== 2-Oxohexanoic acid ==

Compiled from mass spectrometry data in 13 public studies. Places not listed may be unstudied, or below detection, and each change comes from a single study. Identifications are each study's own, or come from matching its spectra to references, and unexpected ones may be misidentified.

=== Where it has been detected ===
- blood plasma (Homo sapiens)	2 studies
- gastrocnemius muscle (Mus musculus)	2 studies
- cultured cells (Saccharomyces cerevisiae)	2 studies
- left ventricle (Homo sapiens)	1 study
- MIA PaCa-2 cells (Homo sapiens)	1 study
- IMR-90 cells (Homo sapiens)	1 study
- A-498 cells (Homo sapiens)	1 study
- UMRC-2 cells (Homo sapiens)	1 study
- UMRC-6 cells (Homo sapiens)	1 study
- hematopoietic stem and progenitor cells (Mus musculus)	1 study

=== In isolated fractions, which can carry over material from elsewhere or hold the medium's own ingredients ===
- cardiac fibroblasts, culture medium (Homo sapiens)	1 study
- culture medium (Mus musculus)	1 study

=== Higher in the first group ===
- medium after 30 h of activated T cell culture vs blank medium at 30 h — culture medium conditioned by activated mouse OT-I CD8+ T cells vs cell culture medium without cells, incubated for 30 h — 5.7x (n=3)
- medium after 48 h of activated T cell culture vs blank medium at 48 h — culture medium conditioned by activated mouse OT-I CD8+ T cells vs cell culture medium without cells, incubated for 48 h — 4.4x (n=3)

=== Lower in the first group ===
- 2 h methionine removal vs 0 h (methionine-supplemented) — met6 knockout Saccharomyces cerevisiae CEN.PK cells — 2.4x (n=3)
- 15 h methionine removal vs 0 h (methionine-supplemented) — met6 knockout Saccharomyces cerevisiae CEN.PK cells — 2.2x (n=3)
- SLC1A1 knockout vs non-targeting control guide — human UMRC-6 clear cell renal carcinoma cells expressing CRISPR guides — 1.6x (n=3)